== H671_8g19557 (Protein disulfide-isomerase) in Cricetulus griseus [A0A061HWS2] ==

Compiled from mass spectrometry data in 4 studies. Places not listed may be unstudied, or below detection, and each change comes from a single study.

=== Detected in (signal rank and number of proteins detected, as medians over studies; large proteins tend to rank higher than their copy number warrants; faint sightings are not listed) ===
• CHO cells; no. 11 of 1100 (1 study)
• CHO-K1 cells; no. 34 of 700 (2 studies, 19 to 50)
• V79 cells; no. 150 of 2200 (1 study)

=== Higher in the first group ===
• concentrated feed (hyperosmolality) vs control medium addition, day 8 — CHO DP-12 cells in fed-batch suspension culture, day 8 — 1.6× (n=4)

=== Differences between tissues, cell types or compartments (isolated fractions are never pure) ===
• small extracellular vesicles vs microvesicles, late death phase — Cricetulus griseus CHO-K1 cells — 26× higher (n=2)